## Mus musculus Methionyl-tRNA formyltransferase, mitochondrial (Mtfmt) [Q9D799]

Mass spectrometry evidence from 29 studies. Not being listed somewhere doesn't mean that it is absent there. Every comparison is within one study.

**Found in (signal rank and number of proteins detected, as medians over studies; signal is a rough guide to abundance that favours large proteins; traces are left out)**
- feces; no. 270 of 990 (1 study)
- nucleus accumbens; no. 1200 of 5400 (1 study)
- cultured microglia; no. 3000 of 7000 (1 study)
- cardiomyocytes; no. 3200 of 5800 (2 studies, 2800 to 3600)
- hepatoma cells; no. 4200 of 8600 (1 study)
- cortex; no. 4000 of 6700 (1 study)
- hippocampus; no. 4100 of 6800 (1 study)
- kidney tubules; no. 4200 of 6600 (1 study)
- brown adipose tissue; no. 4400 of 7000 (2 studies, 4100 to 4700)
- liver; no. 5200 of 8600 (5 studies, 3300 to 5900)
- kidney; no. 5500 of 9000 (2 studies, 4800 to 6100)
- hippocampal neurons; no. 5500 of 8000 (1 study)
- Hepa 1-6 cells; no. 5400 of 7800 (1 study)
- subcutaneous adipose tissue; no. 6000 of 8700 (1 study)
- visceral adipose tissue; no. 6100 of 8700 (1 study)
- embryonic fibroblasts; no. 6200 of 8800 (1 study)
- brain; no. 7300 of 11000 (1 study)

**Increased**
- splenic CD23+ B cells from mice, purified and stimulated in vitro; TLR9 ligand added vs none, in Rock1 knockout B cells stimulated with anti-IgM and anti-CD40: 1.4x (n=4)
- primary CD4+ T cells from mice transduced with an empty vector; CD3/CD28 activation for 24 h vs non-stimulated, empty vector: 1.5x (n=4)
- primary CD4+ T cells from mice transduced with an empty vector; CD3/CD28 activation for 48 h vs non-stimulated, empty vector: 2.4x (n=4)
- ultrapure mitochondria isolated from hearts of 17-week-old mice; Ssbp1 knockout vs control: 1.3x (n=5)
- kidney of C57BL/6J mice; 4 weeks vs 1 week of age: 3.9x (n=10)
- liver tissue of adult male C57BL/6N mice on a chow diet; IMT vs vehicle, both on a chow diet: 1.6x (n=3)
- liver tissue of adult male C57BL/6N mice on a high-fat diet; IMT vs vehicle, both on a high-fat diet: 2.1x (n=3)
- sorted male germ cells from mouse testis; zygotene vs leptotene spermatocytes: quantified only in Zygotene (n=3)
- subcutaneous white adipose tissue of male C57BL/6J mice; cold (5 °C) vs thermoneutral (30 °C), 3 weeks: 2.6x (n=5)

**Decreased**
- left ventricle of adult mice; high-fat diet, L-NAME and chronic hypoxia vs standard chow diet: 1.6x (n=5)
- livers of adult female mice after 24 h fasting; hepatocyte Tsc1 knockout with RagA GTP vs wild type: 1.3x (n=4)
- oocyte-like cells (mini-oocytes) induced in culture from mouse embryonic stem cells vs fully grown oocytes collected from ovaries of mice; 4F mini-oocytes (day 21) vs in vivo fully grown oocytes: 2x (n=3)
- oocyte-like cells (mini-oocytes) induced in culture from mouse embryonic stem cells vs fully grown oocytes collected from ovaries of mice; 8F mini-oocytes (day 21) vs in vivo fully grown oocytes: 2.3x (n=3)
- right ventricle of adult mice; high-fat diet, L-NAME and chronic hypoxia vs standard chow diet: 1.6x (n=4)

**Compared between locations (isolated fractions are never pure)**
- Mus musculus nuclear extract; kidney vs liver, ZT10: 2.1x higher (n=3)